## F2rl2 – Proteinase-activated receptor 3, Mus musculus

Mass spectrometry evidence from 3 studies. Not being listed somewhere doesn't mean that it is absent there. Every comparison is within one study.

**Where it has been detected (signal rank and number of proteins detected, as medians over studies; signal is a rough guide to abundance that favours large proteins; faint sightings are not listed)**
  gonadal white adipocytes [rank 1900 of 7600 (1 study)]

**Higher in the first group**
  FOXK1 overexpression vs empty vector, both activated with CD3/CD28 for 48 h — primary CD4+ T cells from mice transduced with a Foxk1 vector vs primary CD4+ T cells from mice transduced with an empty vector — quantified only in FOXK1 48 h (n=4)
  4 weeks vs 1 week of age — kidney of C57BL/6J mice — 1.8-fold (n=10)